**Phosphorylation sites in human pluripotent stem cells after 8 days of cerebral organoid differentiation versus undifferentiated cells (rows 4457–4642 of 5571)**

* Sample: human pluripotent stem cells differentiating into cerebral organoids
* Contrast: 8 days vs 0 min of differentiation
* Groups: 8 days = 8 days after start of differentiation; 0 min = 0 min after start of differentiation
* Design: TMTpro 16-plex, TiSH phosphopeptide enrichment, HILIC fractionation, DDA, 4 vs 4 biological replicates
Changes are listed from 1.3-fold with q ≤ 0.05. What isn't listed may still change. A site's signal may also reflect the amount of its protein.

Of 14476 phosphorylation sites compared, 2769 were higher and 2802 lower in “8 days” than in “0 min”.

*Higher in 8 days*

| Gene | Residue | Accession | Protein name | Fold change | Consistent replicates |
| --- | --- | --- | --- | --- | --- |
| FRMD4A | S800 | Q9P2Q2 | FERM domain-containing protein 4A | 1.4x | 4/4 |
| ATF2 | S112 | P15336 | Cyclic AMP-dependent transcription factor ATF-2 | 1.4x | 3/3 |
| KIAA0100 | S1951 | Q08E86 | Protein KIAA0100 | 1.4x | 3/3 |
| CAMSAP1 | S563 | Q5T5Y3 | Calmodulin-regulated spectrin-associated protein 1 | 1.4x | 4/4 |
| ZNF660 | S23 | Q6AZW8 | Zinc finger protein 660 | 1.4x | 4/4 |
| HOMEZ | T451 | Q8IX15 | Homeobox and leucine zipper protein Homez | 1.4x | 3/3 |
| CHD4 | T1653 | Q14839 | Chromodomain-helicase-DNA-binding protein 4 | 1.4x | 4/4 |
| HTATSF1 | S445 | O43719 | 17S U2 SnRNP complex component HTATSF1 | 1.4x | 4/4 |
| EIF4ENIF1 | S136 | Q9NRA8 | Eukaryotic translation initiation factor 4E transporter | 1.4x | 3/3 |
| AKT1S1 | T246 | Q96B36 | Proline-rich AKT1 substrate 1 | 1.4x | 4/4 |
| LRCH1 | T568 | Q9Y2L9 | Leucine-rich repeat and calponin homology domain-containing protein 1 | 1.4x | 3/3 |
| AFF4 | T674 | Q9UHB7 | AF4/FMR2 family member 4 | 1.4x | 4/4 |
| UNC13B | S1251 | O14795 | Protein unc-13 homolog B | 1.4x | 4/4 |
| CRMP1 | S518 | Q14194 | Dihydropyrimidinase-related protein 1 | 1.4x | 2/2 |
| RB1CC1 | S222 | Q8TDY2 | RB1-inducible coiled-coil protein 1 | 1.4x | 3/3 |
| LRP2 | S1587 and/or T1590 | P98164 | Low-density lipoprotein receptor-related protein 2 | 1.4x | 4/4 |
| HUWE1 | S2052 | Q7Z6Z7 | E3 ubiquitin-protein ligase HUWE1 | 1.4x | 4/4 |
| CCDC88A | T1801 | Q3V6T2 | Girdin | 1.4x | 2/2 |
| MARCKS | S26 | P29966 | Myristoylated alanine-rich C-kinase substrate | 1.4x | 4/4 |
| MARK3 | S563 | P27448 | MAP/microtubule affinity-regulating kinase 3 | 1.4x | 4/4 |
| ATP1A1 | S16 | P05023 | Sodium/potassium-transporting ATPase subunit alpha-1 | 1.4x | 4/4 |
| USF1 | S186 | P22415 | Upstream stimulatory factor 1 | 1.4x | 4/4 |
| FOXK1 | S420 | P85037 | Forkhead box protein K1 | 1.4x | 3/3 |
| DLG5 | S1265 | Q8TDM6 | Disks large homolog 5 | 1.4x | 3/3 |
| PHACTR4 | T358 | Q8IZ21 | Phosphatase and actin regulator 4 | 1.4x | 4/4 |
| NEXN | S160 | Q0ZGT2 | Nexilin | 1.4x | 2/2 |
| CLIP1 | S200 | P30622 | CAP-Gly domain-containing linker protein 1 | 1.4x | 3/3 |
| C2CD5 | S852 | Q86YS7 | C2 domain-containing protein 5 | 1.4x | 4/4 |
| SOS1 | S1275 | Q07889 | Son of sevenless homolog 1 | 1.4x | 4/4 |
| PRKACB | S339 | P22694 | cAMP-dependent protein kinase catalytic subunit beta | 1.4x | 4/4 |
| ADD3 | S461 | Q9UEY8 | Gamma-adducin | 1.4x | 4/4 |
| C14orf93 | S224 | Q9H972 | Uncharacterized protein C14orf93 | 1.4x | 3/3 |
| SRSF4 | S78 | Q08170 | Serine/arginine-rich splicing factor 4 | 1.4x | 4/4 |
| BCL9 | S278 | O00512 | B-cell CLL/lymphoma 9 protein | 1.4x | 4/4 |
| TBC1D5 | S541 | Q92609 | TBC1 domain family member 5 | 1.4x | 3/3 |
| ZC3HC1 | S354 | Q86WB0 | Nuclear-interacting partner of ALK | 1.4x | 4/4 |
| RPS27A | S57 | P62979 | Ubiquitin-ribosomal protein eS31 fusion protein | 1.4x | 3/3 |
| NARF | S29 | Q9UHQ1 | Nuclear prelamin A recognition factor | 1.4x | 4/4 |
| BCLAF3 | S100 | A2AJT9 | BCLAF1 and THRAP3 family member 3 | 1.4x | 4/4 |
| FCHO2 | S403 | Q0JRZ9 | F-BAR domain only protein 2 | 1.4x | 4/4 |
| HSP90AA1 | S476 | P07900 | Heat shock protein HSP 90-alpha | 1.4x | 4/4 |
| EPB41 | S555 | P11171 | Protein 4.1 | 1.4x | 4/4 |
| SMARCA4 | S1430 | P51532 | SWI/SNF-related matrix-associated actin-dependent regulator of chromatin subfamily A member 4 | 1.4x | 2/2 |
| TSC2 | S1364 | P49815 | Tuberin | 1.4x | 4/4 |
| ERF | T526 | P50548 | ETS domain-containing transcription factor ERF | 1.4x | 4/4 |
| MTFR1L | S238 | Q9H019 | Mitochondrial fission regulator 1-like | 1.4x | 4/4 |
| RBM26 | S518 | Q5T8P6 | RNA-binding protein 26 | 1.4x | 4/4 |
| LIPE | S855 | Q05469 | Hormone-sensitive lipase | 1.4x | 4/4 |
| BCL9 | S18 | O00512 | B-cell CLL/lymphoma 9 protein | 1.4x | 2/2 |
| WDR37 | S31 | Q9Y2I8 | WD repeat-containing protein 37 | 1.4x | 4/4 |
| PRDM10 | S424 | Q9NQV6 | PR domain zinc finger protein 10 | 1.4x | 4/4 |
| UBXN7 | S285 | O94888 | UBX domain-containing protein 7 | 1.4x | 2/2 |
| UBA1 | S810 | P22314 | Ubiquitin-like modifier-activating enzyme 1 | 1.4x | 3/3 |
| TMEM201 | S441 | Q5SNT2 | Transmembrane protein 201 | 1.4x | 4/4 |
| YEATS2 | S575 | Q9ULM3 | YEATS domain-containing protein 2 | 1.4x | 4/4 |
| KLC2 | S611 | Q9H0B6 | Kinesin light chain 2 | 1.4x | 3/3 |
| MTMR10 | S607 | Q9NXD2 | Myotubularin-related protein 10 | 1.4x | 3/3 |
| HACD3 | S114 | Q9P035 | Very-long-chain (3R)-3-hydroxyacyl-CoA dehydratase 3 | 1.4x | 4/4 |
| ALPK3 | S1204 | Q96L96 | Alpha-protein kinase 3 | 1.4x | 3/3 |
| ZC2HC1A | S179 | Q96GY0 | Zinc finger C2HC domain-containing protein 1A | 1.4x | 4/4 |
| ZNF521 | S546 | Q96K83 | Zinc finger protein 521 | 1.4x | 4/4 |
| ZNRF1 | S123 | Q8ND25 | E3 ubiquitin-protein ligase ZNRF1 | 1.4x | 3/3 |
| ACTL6A | S233 | O96019 | Actin-like protein 6A | 1.4x | 4/4 |
| AFF4 | S180 | Q9UHB7 | AF4/FMR2 family member 4 | 1.4x | 4/4 |
| PSRC1 | T116 | Q6PGN9 | Proline/serine-rich coiled-coil protein 1 | 1.4x | 3/3 |
| SCAF1 | S874 | Q9H7N4 | Splicing factor, arginine/serine-rich 19 | 1.4x | 4/4 |
| MTA2 | S587 | O94776 | Metastasis-associated protein MTA2 | 1.4x | 3/3 |
| NAGK | S76 | Q9UJ70 | N-acetyl-D-glucosamine kinase | 1.4x | 4/4 |
| NXF1 | S111 | Q9UBU9 | Nuclear RNA export factor 1 | 1.4x | 3/3 |
| PAK2 | S2 | Q13177 | Serine/threonine-protein kinase PAK 2 | 1.4x | 4/4 |
| POLDIP3 | S127 | Q9BY77 | Polymerase delta-interacting protein 3 | 1.4x | 4/4 |
| AFF4 | S1058 | Q9UHB7 | AF4/FMR2 family member 4 | 1.4x | 4/4 |
| MARCKS | S101 | P29966 | Myristoylated alanine-rich C-kinase substrate | 1.4x | 4/4 |
| SYMPK | S1243 | Q92797 | Symplekin | 1.4x | 4/4 |
| MARCKS | S147 | P29966 | Myristoylated alanine-rich C-kinase substrate | 1.4x | 4/4 |
| GATAD2B | S334 | Q8WXI9 | Transcriptional repressor p66-beta | 1.4x | 4/4 |
| MAP7D1 | S273 | Q3KQU3 | MAP7 domain-containing protein 1 | 1.4x | 4/4 |
| NHSL1 | S328 | Q5SYE7 | NHS-like protein 1 | 1.4x | 4/4 |
| ZC3H18 | S46 | Q86VM9 | Zinc finger CCCH domain-containing protein 18 | 1.4x | 4/4 |
| RBM15 | S622 | Q96T37 | Putative RNA-binding protein 15 | 1.4x | 4/4 |
| IWS1 | S720 | Q96ST2 | Protein IWS1 homolog | 1.4x | 4/4 |
| DYRK1A | Y321 | Q13627 | Dual specificity tyrosine-phosphorylation-regulated kinase 1A | 1.4x | 4/4 |
| PLCH1 | S970 | Q4KWH8 | 1-phosphatidylinositol 4,5-bisphosphate phosphodiesterase eta-1 | 1.4x | 3/3 |
| ZRANB2 | S120 | O95218 | Zinc finger Ran-binding domain-containing protein 2 | 1.4x | 4/4 |
| AKAP12 | T1116 | Q02952 | A-kinase anchor protein 12 | 1.4x | 4/4 |
| KIF21A | S1229 | Q7Z4S6 | Kinesin-like protein KIF21A | 1.4x | 2/2 |
| SCAF1 | S640 | Q9H7N4 | Splicing factor, arginine/serine-rich 19 | 1.4x | 3/3 |
| TBC1D24 | S480 | Q9ULP9 | TBC1 domain family member 24 | 1.4x | 3/3 |
| UFL1 | S462 | O94874 | E3 UFM1-protein ligase 1 | 1.4x | 4/4 |
| BCAR1 | S474 | A0A2R8Y596 | Breast cancer anti-estrogen resistance protein 1 | 1.4x | 4/4 |
| RAB11FIP5 | S482 | Q9BXF6 | Rab11 family-interacting protein 5 | 1.4x | 4/4 |
| SYNRG | S752 | Q9UMZ2 | Synergin gamma | 1.4x | 4/4 |
| IRF2BP2 | S460 | Q7Z5L9 | Interferon regulatory factor 2-binding protein 2 | 1.4x | 4/4 |

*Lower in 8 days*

| Gene | Site | Protein id | Protein name | Fold change | Consistent replicates |
| --- | --- | --- | --- | --- | --- |
| RIF1 | S2205 | Q5UIP0 | Telomere-associated protein RIF1 | 1.4x | 3/3 |
| WDHD1 | S367 | O75717 | WD repeat and HMG-box DNA-binding protein 1 | 1.4x | 4/4 |
| FAM64A | T133 | I3L419 | Protein FAM64A | 1.4x | 3/3 |
| NAA15 | S588 | Q9BXJ9 | N-alpha-acetyltransferase 15, NatA auxiliary subunit | 1.4x | 4/4 |
| ZNF263 | S178 | O14978 | Zinc finger protein 263 | 1.4x | 3/3 |
| LIG1 | T182 | P18858 | DNA ligase 1 | 1.4x | 4/4 |
| SPAST | T303 | Q9UBP0 | Spastin | 1.4x | 4/4 |
| UBR4 | S181 | Q5T4S7 | E3 ubiquitin-protein ligase UBR4 | 1.4x | 4/4 |
| NUMA1 | S1991 | Q14980 | Nuclear mitotic apparatus protein 1 | 1.4x | 4/4 |
| OSBPL10 | S64 | Q9BXB5 | Oxysterol-binding protein-related protein 10 | 1.4x | 4/4 |
| NUMB | S438 | P49757 | Protein numb homolog | 1.4x | 4/4 |
| YBX3 | S293 | P16989 | Y-box-binding protein 3 | 1.4x | 4/4 |
| QSER1 | S987 | Q2KHR3 | Glutamine and serine-rich protein 1 | 1.4x | 4/4 |
| UTP20 | S788 | O75691 | Small subunit processome component 20 homolog | 1.4x | 3/3 |
| TPX2 | S292 | Q9ULW0 | Targeting protein for Xklp2 | 1.4x | 4/4 |
| ZNF835 | S97 | Q9Y2P0 | Zinc finger protein 835 | 1.4x | 4/4 |
| DCUN1D5 | S9 | Q9BTE7 | DCN1-like protein 5 | 1.4x | 4/4 |
| PHRF1 | S1034 | Q9P1Y6 | PHD and RING finger domain-containing protein 1 | 1.4x | 4/4 |
| USP33 | S439 | Q8TEY7 | Ubiquitin carboxyl-terminal hydrolase 33 | 1.4x | 3/3 |
| EEF1D | S133 | P29692 | Elongation factor 1-delta | 1.4x | 4/4 |
| DLGAP1 | S397 | O14490 | Disks large-associated protein 1 | 1.4x | 4/4 |
| SRRM2 | T1986 | Q9UQ35 | Serine/arginine repetitive matrix protein 2 | 1.4x | 4/4 |
| SPEN | T2421 | Q96T58 | Msx2-interacting protein | 1.4x | 4/4 |
| USP9X | S1609 | Q93008 | Ubiquitin carboxyl-terminal hydrolase 9X | 1.4x | 4/4 |
| MFF | S157 | Q9GZY8 | Mitochondrial fission factor | 1.4x | 4/4 |
| OCIAD1 | S123 | Q9NX40 | OCIA domain-containing protein 1 | 1.4x | 4/4 |
| KRT18 | S18 | P05783 | Keratin, type I cytoskeletal 18 | 1.4x | 3/3 |
| RANBP2 | S3207 | P49792 | E3 SUMO-protein ligase RanBP2 | 1.4x | 4/4 |
| RPS27 | S11 | P42677 | Small ribosomal subunit protein eS27 | 1.4x | 4/4 |
| EIF4G1 | T205 | Q04637 | Eukaryotic translation initiation factor 4 gamma 1 | 1.4x | 4/4 |
| ACIN1 | S714 | Q9UKV3 | Apoptotic chromatin condensation inducer in the nucleus | 1.4x | 4/4 |
| RIF1 | S1554 | Q5UIP0 | Telomere-associated protein RIF1 | 1.4x | 4/4 |
| ATXN2L | S406 | Q8WWM7 | Ataxin-2-like protein | 1.4x | 2/2 |
| RFC1 | S156 | P35251 | Replication factor C subunit 1 | 1.4x | 4/4 |
| SLC45A4 | S348 | Q5BKX6 | Solute carrier family 45 member 4 | 1.4x | 4/4 |
| KRT8 | S274 | P05787 | Keratin, type II cytoskeletal 8 | 1.4x | 4/4 |
| PABPC1 | S315 | P11940 | Polyadenylate-binding protein 1 | 1.4x | 3/3 |
| RRM2 | S20 | P31350 | Ribonucleoside-diphosphate reductase subunit M2 | 1.4x | 2/2 |
| MDC1 | S955 | Q14676 | Mediator of DNA damage checkpoint protein 1 | 1.4x | 4/4 |
| ANKRD17 | S1700 | O75179 | Ankyrin repeat domain-containing protein 17 | 1.4x | 4/4 |
| NOLC1 | S563 | Q14978 | Nucleolar and coiled-body phosphoprotein 1 | 1.4x | 4/4 |
| SETD2 | T1872 | Q9BYW2 | Histone-lysine N-methyltransferase SETD2 | 1.4x | 4/4 |
| ATXN2L | S391 | Q8WWM7 | Ataxin-2-like protein | 1.4x | 4/4 |
| LARP1 | S143 | Q6PKG0 | La-related protein 1 | 1.4x | 4/4 |
| RAB11FIP5 | S538 | Q9BXF6 | Rab11 family-interacting protein 5 | 1.4x | 4/4 |
| ANLN | S661 | Q9NQW6 | Anillin | 1.4x | 3/3 |
| NIBAN2 | S681 | Q96TA1 | Protein Niban 2 | 1.4x | 4/4 |
| COPS3 | S423 | Q9UNS2 | COP9 signalosome complex subunit 3 | 1.4x | 3/3 |
| NUP214 | T437 | P35658 | Nuclear pore complex protein Nup214 | 1.4x | 4/4 |
| HSPD1 | S70 | P10809 | 60 kDa heat shock protein, mitochondrial | 1.4x | 3/3 |
| RRP8 | S223 | O43159 | Ribosomal RNA-processing protein 8 | 1.4x | 4/4 |
| RBL1 | S650 | P28749 | Retinoblastoma-like protein 1 | 1.4x | 4/4 |
| CCDC66 | S797 | A2RUB6 | Coiled-coil domain-containing protein 66 | 1.4x | 3/3 |
| MKI67 | T1747 | P46013 | Proliferation marker protein Ki-67 | 1.4x | 4/4 |
| ESPL1 | S1508 | Q14674 | Separin | 1.4x | 4/4 |
| CDC20 | S160 | Q12834 | Cell division cycle protein 20 homolog | 1.4x | 3/3 |
| NCOA7 | S384 | Q8NI08 | Nuclear receptor coactivator 7 | 1.4x | 3/3 |
| PSIP1 | S206 | O75475 | PC4 and SFRS1-interacting protein | 1.4x | 3/3 |
| UBAP2L | S439 | Q14157 | Ubiquitin-associated protein 2-like | 1.4x | 4/4 |
| RANBP2 | S128 | P49792 | E3 SUMO-protein ligase RanBP2 | 1.4x | 3/3 |
| CCDC71 | S208 | Q8IV32 | Coiled-coil domain-containing protein 71 | 1.4x | 3/3 |
| NUFIP1 | S405 | Q9UHK0 | FMR1-interacting protein NUFIP1 | 1.4x | 3/3 |
| VAC14 | S509 | Q08AM6 | Protein VAC14 homolog | 1.4x | 3/3 |
| SSB | S350 | P05455 | Lupus La protein | 1.4x | 4/4 |
| MED1 | T1440 | Q15648 | Mediator of RNA polymerase II transcription subunit 1 | 1.4x | 3/3 |
| CBS | S23 | P0DN79 | Cystathionine beta-synthase | 1.4x | 4/4 |
| RBL1 | S964 | P28749 | Retinoblastoma-like protein 1 | 1.4x | 4/4 |
| STXBP4 | S463 | Q6ZWJ1 | Syntaxin-binding protein 4 | 1.4x | 4/4 |
| PARD3 | S201 | Q8TEW0 | Partitioning defective 3 homolog | 1.4x | 4/4 |
| AFDN | S1512 | P55196 | Afadin | 1.4x | 4/4 |
| TOP2A | S1213 | P11388 | DNA topoisomerase 2-alpha | 1.4x | 4/4 |
| MORC2 | S696 | Q9Y6X9 | ATPase MORC2 | 1.4x | 3/3 |
| PAPOLA | T510 | P51003 | Poly(A) polymerase alpha | 1.4x | 3/3 |
| UBAP1 | S146 | Q9NZ09 | Ubiquitin-associated protein 1 | 1.4x | 4/4 |
| RACGAP1 | S274 | Q9H0H5 | Rac GTPase-activating protein 1 | 1.4x | 3/3 |
| SRRM1 | S478 | Q8IYB3 | Serine/arginine repetitive matrix protein 1 | 1.4x | 4/4 |
| UIMC1 | S140 | Q96RL1 | BRCA1-A complex subunit RAP80 | 1.4x | 3/3 |
| KANK2 | S375 | Q63ZY3 | KN motif and ankyrin repeat domain-containing protein 2 | 1.4x | 4/4 |
| PACSIN3 | S354 | Q9UKS6 | Protein kinase C and casein kinase substrate in neurons protein 3 | 1.4x | 3/3 |
| CCDC86 | S69 | Q9H6F5 | Coiled-coil domain-containing protein 86 | 1.4x | 4/4 |
| MGA | S924 | Q8IWI9 | MAX gene-associated protein | 1.4x | 4/4 |
| G3BP1 | S232 | Q13283 | Ras GTPase-activating protein-binding protein 1 | 1.4x | 4/4 |
| SCAF4 | S1004 | O95104 | SR-related and CTD-associated factor 4 | 1.4x | 4/4 |
| ZHX2 | T37 | Q9Y6X8 | Zinc fingers and homeoboxes protein 2 | 1.4x | 2/2 |
| SRRM1 | S706 | Q8IYB3 | Serine/arginine repetitive matrix protein 1 | 1.4x | 3/3 |
| CECR2 | S606 | Q9BXF3 | Cat eye syndrome critical region protein 2 | 1.4x | 3/3 |
| ZMYM6 | S730 | O95789 | Zinc finger MYM-type protein 6 | 1.4x | 4/4 |
| SRRM2 | S1893 | Q9UQ35 | Serine/arginine repetitive matrix protein 2 | 1.4x | 4/4 |
| MCM9 | S915 | Q9NXL9 | DNA helicase MCM9 | 1.4x | 4/4 |
| RPAP1 | T321 | Q9BWH6 | RNA polymerase II-associated protein 1 | 1.4x | 3/3 |
| CTNND1 | S899 | O60716 | Catenin delta-1 | 1.4x | 4/4 |
| KDM2B | S474 | Q8NHM5 | Lysine-specific demethylase 2B | 1.4x | 4/4 |
| SPAG7 | S158 | O75391 | Sperm-associated antigen 7 | 1.4x | 4/4 |